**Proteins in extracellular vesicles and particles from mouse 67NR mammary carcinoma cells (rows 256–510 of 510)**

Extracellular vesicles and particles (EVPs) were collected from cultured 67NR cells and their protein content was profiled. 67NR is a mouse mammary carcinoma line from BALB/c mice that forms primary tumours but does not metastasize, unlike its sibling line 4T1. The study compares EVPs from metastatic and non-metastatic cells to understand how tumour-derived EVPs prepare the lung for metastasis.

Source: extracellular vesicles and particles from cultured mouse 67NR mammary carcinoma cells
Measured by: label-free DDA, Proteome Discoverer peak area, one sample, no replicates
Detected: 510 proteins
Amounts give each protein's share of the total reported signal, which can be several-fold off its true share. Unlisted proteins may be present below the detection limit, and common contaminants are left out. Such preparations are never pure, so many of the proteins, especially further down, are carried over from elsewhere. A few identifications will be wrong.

rank,gene,accession,abundance (ppm),annotated in
256,Ak1,Z4YN97,340,
257,Pepd,Q11136,340,
258,Tinagl1,H3BJ97,340,
259,Basp1,Q91XV3,340,cell membrane and cell projection
260,Lpl,P11152,330,cell membrane and secreted
261,Rps16,P14131,330,cytoplasm and nucleus
262,Cct3,Q3U0I3,320,
263,Csad,Q9DBE0,320,
264,Plscr1,Q9JJ00,310,cell membrane and nucleus
265,Psmc4,P54775,310,cytoplasm and nucleus
266,Smpdl3b,P58242,310,secreted and cell membrane
267,Arrdc1,Q99KN1,310,cell membrane
268,Iqgap2,Q3UQ44,300,
269,Rap2c,Q8BU31,300,cytoplasm and recycling endosome membrane
270,Atp2b1,G5E829,300,cell membrane and basolateral cell membrane
271,Gfpt1,P47856,300,
272,Mapk1,P63085,290,cytoplasm and cytoskeleton
273,Mthfd1,Q922D8,290,cytoplasm
274,Otub1,D3YWF6,290,
275,Chmp2a,Q9DB34,280,late endosome membrane and cytoplasm
276,Psmc5,P62196,280,cytoplasm and nucleus
277,Psmc2,P46471,270,cytoplasm
278,Nans,Q99J77,270,cytoplasm
279,Plscr3,Q9JIZ9,270,mitochondrion and nucleus
280,Itgb3,O54890,270,cell membrane and cell projection
281,Cct5,P80316,270,cytoplasm and cytoskeleton
282,Dnm2,Q3T9X3,260,
283,Anxa3,O35639,260,
284,Cd34,Q64314,260,membrane
285,Psmd13,Q9WVJ2,260,
286,Ckb,Q04447,260,cytoplasm and cytosol
287,Psmc6,P62334,260,cytoplasm and nucleus
288,Shmt1,G3UZ26,260,
289,Calr,P14211,250,endoplasmic reticulum and cytoplasm
290,Psmc1,P62192,250,cytoplasm and nucleus
291,Rab2a,P53994,250,endoplasmic reticulum and melanosome
292,Rhog,P84096,250,cell membrane
293,Prkar1a,Q9DBC7,240,cell membrane
294,Coro1b,Q9WUM3,240,cytoplasm and cytoskeleton
295,Dnm1l,Q8K1M6,240,cytoplasm and cytosol
296,Cct7,A0A0N4SV00,240,
297,Psmd11,Q8BG32,230,
298,H2-D1,P01900,230,membrane
299,Celf1,P28659,230,nucleus and cytoplasm
300,Naga,Q9QWR8,230,lysosome
301,Kpnb1,P70168,230,cytoplasm and nucleus
302,Actr3,Q99JY9,220,cytoplasm and cytoskeleton
303,Vps35,Q9EQH3,220,cytoplasm and membrane
304,Mfap4,Q9D1H9,220,secreted and extracellular space
305,Olfml3,A0A0R4J086,210,
306,Nap1l1,P28656,210,nucleus and cytoplasm
307,Dync1li1,Q8R1Q8,210,cytoplasm and chromosome
308,Bgn,P28653,210,secreted and extracellular space
309,Psmd14,O35593,210,
310,Itm2b,O89051,210,Golgi and cell membrane
311,Psmc3,A2AGN7,210,
312,Rack1,P68040,200,cell membrane and cytoplasm
313,Ptbp1,Q8CB58,200,
314,Psmd7,P26516,200,
315,Tspan14,Q8QZY6,200,cell membrane
316,H1-4,P43274,200,nucleus and chromosome
317,Fscn1,F7BDR1,200,
318,Hmgcs1,Q8JZK9,200,cytoplasm
319,Sqstm1,D3YZJ1,190,
320,Fat1,F2Z4A3,190,
321,Slc16a1,P53986,190,cell membrane and basolateral cell membrane
322,Prdx1,P35700,190,cytoplasm
323,Sars,A2AFS0,190,
324,Actr2,P61161,190,cytoplasm and cytoskeleton
325,Dars1,Q922B2,190,cytoplasm
326,Cd2ap,Q9JLQ0,180,cytoplasm and cytoskeleton
327,Gclc,P97494,180,
328,Eprs1,Q8CGC7,180,cytoplasm and cytosol
329,Asl,Q91YI0,180,
330,Atp6v1a,P50516,180,cytoplasm and cytosol
331,Ubr4,A2AN08,180,cytoplasm and cytoskeleton
332,Ace,F6QCP8,180,
333,Ppp2cb,P62715,170,cytoplasm and nucleus
334,Plcg2,Q8CIH5,170,membrane raft
335,Ppid,Q9CR16,170,cytoplasm and nucleus
336,Slc7a5,Q9Z127,170,apical cell membrane and cell membrane
337,Nbeal2,A0A0G2JFQ4,160,
338,Sept11,A0A0J9YTY0,160,
339,Lta4h,P24527,160,cytoplasm
340,Pacsin2,Q9WVE8,160,cytoplasm and cytoskeleton
341,Pde5a,A0A0G2JF67,160,
342,Arpc4,P59999,160,cytoplasm and cytoskeleton
343,Rps2,D3YVC1,160,
344,Aox1,G3X8P9,160,
345,Rras,P10833,160,cell membrane
346,Plaur,P35456,160,cell membrane and secreted
347,Reln,Q60841,160,secreted and extracellular space
348,Psma3,O70435,160,cytoplasm and nucleus
349,Rpl27,P61358,160,cytoplasm and cytosol
350,Npepps,F6QYF8,160,
351,Yes1,Q04736,150,cell membrane and cytoplasm
352,Fyn,P39688,150,cytoplasm and nucleus
353,Myof,E9Q390,150,
354,Ehd2,Q8BH64,150,cell membrane and membrane
355,Capzb,A2AMW0,150,
356,Gne,G3UYD5,150,
357,Cep55,Q8BT07,150,cytoplasm and cytoskeleton
358,Ola1,Q9CZ30,150,cytoplasm and nucleus
359,Cad,E9QAI5,150,
360,Cp,G3X9T8,150,
361,Mob1b,Q8BPB0,150,cytoplasm and nucleus
362,Urod,P70697,140,cytoplasm and cytosol
363,Nedd4,P46935,140,cytoplasm and nucleus
364,Actn4,P57780,140,nucleus and cytoplasm
365,Myadm,O35682,140,membrane
366,Prep,Q9QUR6,140,cytoplasm
367,Marcks,P26645,140,cell membrane and cytoplasm
368,Dnajc7,Q9QYI3,140,cytoplasm and nucleus
369,Atp1b3,P97370,140,apical cell membrane and basolateral cell membrane
370,Usp5,Q3U4W8,140,
371,Cpne8,Q9DC53,140,
372,Galnt7,Q80VA0,140,Golgi
373,Col4a2,P08122,140,secreted and extracellular space
374,Uroc1,Q8VC12,140,
375,Rps18,G3UZW2,130,
376,Hspa4,Q61316,130,cytoplasm
377,Sar1a,P36536,130,endoplasmic reticulum and Golgi
378,Rps4x,P62702,130,cytoplasm and nucleus
379,Idh1,O88844,130,cytoplasm and cytosol
380,Mdh1,P14152,130,cytoplasm and cytosol
381,Abcb1b,P06795,120,cell membrane and apical cell membrane
382,Itga5,P11688,120,cell membrane and cell junction
383,Kif23,E9Q5G3,120,nucleus and cytoplasm
384,Src,Q80XU2,120,
385,Cyfip1,A0A0U1RQ05,120,
386,Gm10020,E9QAZ2,120,
387,Hspb1,D3YZ06,120,
388,Steap3,D3YTP0,120,
389,Psmd1,Q3TXS7,120,
390,Rps9,F7CJS8,120,
391,Gpd1l,Q3ULJ0,120,cytoplasm
392,Pxdn,Q3UQ28,120,secreted and extracellular space
393,Bag5,Q8CI32,110,
394,Napa,Q9DB05,110,cell membrane
395,Cd109,Q8R422,110,cell membrane
396,Nsf,P46460,110,cytoplasm
397,Dpyd,Q8CHR6,110,cytoplasm
398,Fhl1,P97447,100,cytoplasm and nucleus
399,Rras2,P62071,100,cell membrane and Golgi
400,Gart,Q64737,100,
401,Mvb12b,Q6KAU4,100,endosome and late endosome membrane
402,Psmd12,Q3TRH2,99,
403,Ddx39b,Q9Z1N5,99,nucleus and cytoplasm
404,Txnl1,Q8CDN6,96,cytoplasm and nucleus
405,Fat4,Q2PZL6,96,membrane
406,Arhgef1,Q61210,95,cytoplasm and membrane
407,G6pdx,Q00612,94,cytoplasm and cytosol
408,Coro1c,E9PX03,94,
409,Rsu1,A2AUR7,94,
410,Ephx1,E9PWK1,94,
411,Eif4e,A0A0G2JGT5,93,
412,Fam20c,Q5MJS3,93,Golgi and secreted
413,Psmd2,Q8VDM4,92,
414,Hnrnpf,Q9Z2X1,91,nucleus and nucleoplasm
415,Vps25,A8XY17,90,
416,Hnrnpk,H3BK96,89,
417,Xpo1,Q6P5F9,88,cytoplasm and nucleus
418,Eif3i,Q9QZD9,88,cytoplasm
419,Gbe1,G3UW30,88,
420,Lars1,Q8BMJ2,87,cytoplasm
421,Vcl,Q64727,87,cell membrane and cell junction
422,Cyb5r3,F2Z3V0,86,
423,Rasgrp2,Q9QUG9,86,cytoplasm and cytosol
424,Slc7a1,Q09143,85,cell membrane
425,Copa,Q8CIE6,85,cytoplasm and Golgi
426,Xylb,Q3TNA1,84,
427,Aars1,Q8BGQ7,83,cytoplasm and nucleus
428,Angptl2,Q9R045,83,secreted
429,Pafah1b3,D3Z7E6,82,
430,Mdh2,P08249,82,mitochondrion
431,Plxnb2,B2RXS4,81,cell membrane
432,Copb2,O55029,79,cytoplasm and cytosol
433,Tars1,Q9D0R2,79,cytoplasm
434,Tpt1,P63028,79,cytoplasm
435,Ap2m1,Q3TWV4,79,
436,Uap1,A0A0R4J1F6,79,
437,Brox,Q8K2Q7,78,nucleus
438,Rab21,P35282,77,endoplasmic reticulum and Golgi
439,Memo1,Q91VH6,76,
440,Cct8,H3BL49,76,
441,Vta1,F6W5Q8,76,
442,Pfas,Q5SUR0,75,cytoplasm
443,Ddx1,Q91VR5,74,nucleus and cytoplasm
444,Tcp1,P11983,74,cytoplasm and cytosol
445,Arf6,P62331,73,cytoplasm and cytosol
446,Nars1,Q8BP47,72,cytoplasm
447,Uevld,Q3U1V6,72,
448,Gprc5a,G5E8C3,70,
449,Sh3glb1,Q9JK48,69,cytoplasm and Golgi
450,Uso1,Q9Z1Z0,67,cytoplasm and cytosol
451,Pafah1b1,P63005,66,cytoplasm and cytoskeleton
452,Mink1,F7AMS7,65,
453,H2-K1,P01902,64,membrane
454,Fmnl2,E9PXE6,63,
455,Rpl5,D3YYV8,63,
456,Gys1,D3Z0Q6,62,
457,Sema3g,Q4LFA9,61,secreted
458,Pals2,Q9JLB0,61,membrane
459,Prkaca,P05132,60,cytoplasm and cell membrane
460,Glg1,F8WHM5,60,
461,Itga6,Q61739,59,cell membrane
462,Ap2b1,H3BKM0,59,
463,Hmcn1,D3YXG0,57,secreted and extracellular space
464,Vcp,Q01853,55,cytoplasm and cytosol
465,Ap2a2,P17427,55,cell membrane and membrane
466,Ddx3y,Q62095,54,cytoplasm and nucleus
467,Mpp1,B7ZCL8,50,
468,Col18a1,E9QPX1,50,
469,Ap2a1,P17426,50,cell membrane and membrane
470,Tgfb1i1,E9Q1D5,49,
471,Epb4.1,A2A839,48,
472,Cops5,O35864,46,cytoplasm and cytosol
473,Lancl1,B2KGR2,46,
474,Niban2,Q8R1F1,45,cytoplasm and cytosol
475,Cpne3,Q8BT60,45,nucleus and cytoplasm
476,Snx5,Q9D8U8,45,endosome and early endosome
477,Kctd10,Q922M3,44,nucleus
478,Stxbp3,Q60770,44,cytoplasm and cytosol
479,Ltbp1,B1B1E2,40,
480,Etf1,Q8BWY3,39,cytoplasm
481,Lama2,Q60675,39,secreted and extracellular space
482,Acsl4,Q9QUJ7,39,mitochondrion and peroxisome
483,Cul4a,Q3TCH7,38,
484,Dnajc13,G3X922,37,
485,Notch2,O35516,37,cell membrane and nucleus
486,Kirrel1,Q80W68,37,cell membrane
487,Ano6,Q6P9J9,35,cell membrane
488,Usp9x,Q4FE56,35,
489,Racgap1,Q9WVM1,35,nucleus and cytoplasm
490,Nckap1,P28660,33,cell membrane and cell projection
491,Hnrnpa2b1,O88569,32,nucleus and nucleoplasm
492,Plxna1,P70206,32,cell membrane
493,Sec31a,S4R256,32,
494,Ipo5,Q8BKC5,31,cytoplasm and nucleus
495,Ndst1,Q3UHN9,29,Golgi
496,Snx6,Q6P8X1,29,early endosome membrane and cytoplasmic vesicle
497,Purb,O35295,29,nucleus
498,Ap1g1,P22892,29,Golgi and cytoplasmic vesicle
499,Ruvbl2,Q9WTM5,27,nucleus and nucleoplasm
500,Gars1,Q9CZD3,27,cytoplasm and mitochondrion
501,Ctnna1,P26231,26,cytoplasm and cytoskeleton
502,Pls3,Q99K51,25,cytoplasm
503,Canx,P35564,25,endoplasmic reticulum and mitochondrion
504,Cse1l,F6ZEW4,23,
505,Tie1,Q6PAP2,23,
506,Srgap2,A0A087WRV4,21,
507,Acaca,Q5SWU9,20,cytoplasm and cytosol
508,Capn2,O08529,15,cytoplasm and cell membrane
509,Epb41l2,O70318,15,cytoplasm and cytoskeleton
510,Gprc5b,Q923Z0,10,cell membrane and cytoplasmic vesicle membrane